**Integral membrane protein (BP2986), Bordetella pertussis [Q7VUT8]**

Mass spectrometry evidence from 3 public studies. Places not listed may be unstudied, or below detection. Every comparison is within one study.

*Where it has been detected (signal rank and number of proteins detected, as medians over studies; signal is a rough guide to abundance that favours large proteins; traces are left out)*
- cultured cells [rank 1200 of 1900 (2 studies, 900 to 1500)]

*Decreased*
- hfq deletion vs wild type, both in iron-replete medium [Bordetella pertussis Tohama I cultured in Steiner-Scholte medium]: quantified only in WT iron-replete (n=4)
- iron-depleted vs iron-replete medium, wild type [Bordetella pertussis Tohama I cultured in Steiner-Scholte medium]: quantified only in WT iron-replete (n=4)